== V-type proton ATPase subunit C (VMA5) in Saccharomyces cerevisiae ==

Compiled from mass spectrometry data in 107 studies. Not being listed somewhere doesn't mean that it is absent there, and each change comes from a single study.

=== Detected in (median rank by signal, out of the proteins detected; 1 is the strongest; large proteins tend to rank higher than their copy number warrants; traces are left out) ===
- cultured cells [#370 of 2800 (92 studies, middle half 280 to 470)]
- meiotic cells [#570 of 2600 (1 study)]
- colonies [#600 of 2500 (1 study)]

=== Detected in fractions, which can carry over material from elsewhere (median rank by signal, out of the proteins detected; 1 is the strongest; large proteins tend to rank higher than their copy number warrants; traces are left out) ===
- cultured cells, vacuoles [#42 of 1600 (4 studies, 28 to 84)]
- cultured cells, carbonate-washed membranes [#200 of 2900 (1 study)]
- cultured cells, soluble fraction [#230 of 2200 (4 studies, 200 to 320)]
- cultured cells, insoluble fraction [#300 of 3000 (2 studies, 200 to 390)]
- cultured cells, cytosol [#310 of 2600 (1 study)]
- cultured cells, crude membranes [#400 of 3500 (1 study)]
- cultured cells, 6,000 g pellet [#510 of 4000 (1 study)]
- cultured cells, polysome fraction F2 (disomes) [#260 of 920 (1 study)]
- cultured cells, monosome fraction F1 [#270 of 1000 (1 study)]
- cultured cells, nucleus [#520 of 3400 (2 studies, 170 to 870)]
- cultured cells, 12,000 g pellet [#560 of 3600 (1 study)]
- cultured cells, ER membranes, Elo3 immunoisolation [#440 of 2100 (1 study)]
- cultured cells, ER membranes, Rtn1 immunoisolation [#480 of 2300 (1 study)]
- cultured cells, chromatin [#680 of 4300 (2 studies, 370 to 980)]
- cultured cells, 3,000 g pellet [#720 of 3900 (1 study)]
- cultured cells, vacuolar membrane [#610 of 2600 (1 study)]
- cultured cells, 1,000 g pellet [#750 of 3900 (1 study)]
- cultured cells, 24,000 g pellet [#720 of 3400 (1 study)]
- cultured cells, mitochondria [#810 of 3300 (2 studies, 650 to 970)]

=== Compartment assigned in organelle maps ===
- vacuole [yeast cells]

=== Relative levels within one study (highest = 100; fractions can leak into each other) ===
- fractions of cultured cells: carbonate-washed membranes 100, whole 97, ER membranes, Rtn1 immunoisolation 68, crude membranes 57
- fractions of cultured cells: 100 kDa filter retentate 100, 50 kDa filter retentate 50, 30 kDa filter retentate 12
- fractions of cultured cells: cytosol 100, 6,000 g pellet 65, 3,000 g pellet 49, 12,000 g pellet 45, down to 78,000 g pellet 10

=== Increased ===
- nitrogen limitation (C/N 30) vs carbon limitation [Saccharomyces cerevisiae chemostat cultures at dilution rate 0.2 per hour]: 1.5× (n=2)
- nitrogen limitation (C/N 50) vs carbon limitation [Saccharomyces cerevisiae chemostat cultures at dilution rate 0.2 per hour]: 1.5× (n=2)

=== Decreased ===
- heat stress (39 C) vs unstressed [formaldehyde cross-linked total lysate (low-speed clarified) of Saccharomyces cerevisiae cells expressing Myc-tagged Tpk3]: 1.9× (n=3)

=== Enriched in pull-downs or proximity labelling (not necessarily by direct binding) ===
- GFP-Sgt1 pull-down vs GFP alone, after heat shock at 42 °C for 30 min [anti-GFP pull-downs from Saccharomyces cerevisiae cells expressing GFP or GFP-Sgt1]: 2.1× (n=4)

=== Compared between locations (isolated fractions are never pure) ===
- pellet vs supernatant fraction, unstressed [high-speed sedimentation fractions of cross-linked lysate of Saccharomyces cerevisiae cells expressing Myc-tagged Tpk3]: 5.7× lower (n=3)
- Elo3-isolated ER membranes vs whole cell lysate [Saccharomyces cerevisiae cells expressing Elo3 bait grown in SCD complete medium]: 1.4× higher (n=3)
- Rtn1-isolated ER membranes vs whole cell lysate [Saccharomyces cerevisiae cells expressing Rtn1 bait grown in SCD complete medium]: 1.3× higher (n=3)